== Methylcrotonoyl-CoA carboxylase beta chain, mitochondrial (MCCC2) in Bos taurus ==

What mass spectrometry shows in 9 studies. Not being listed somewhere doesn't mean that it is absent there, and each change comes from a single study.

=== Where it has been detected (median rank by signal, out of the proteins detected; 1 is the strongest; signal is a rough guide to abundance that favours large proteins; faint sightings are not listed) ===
  kidney [no. 350 of 5200 (1 study)]
  arcuate nucleus [no. 740 of 4300 (1 study)]
  rumen epithelium [no. 900 of 3000 (1 study)]
  anterior pituitary [no. 1200 of 3800 (1 study)]
  sperm [no. 1200 of 2500 (1 study)]
  myoblasts [no. 2500 of 4800 (1 study)]
  testis [no. 2600 of 4400 (1 study)]

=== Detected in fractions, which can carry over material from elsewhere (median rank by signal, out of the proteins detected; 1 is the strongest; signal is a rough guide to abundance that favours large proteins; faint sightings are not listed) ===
  heart, mitochondria [no. 300 of 3500 (1 study)]

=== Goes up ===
  estrous cycle day 8-12 vs day 5-7, in corpus luteum of German Fleckvieh dairy cows: 2.9x (n=8)
  pregnancy month 1-2 vs estrous cycle day 8-12, in corpus luteum of German Fleckvieh dairy cows: 2x (n=8)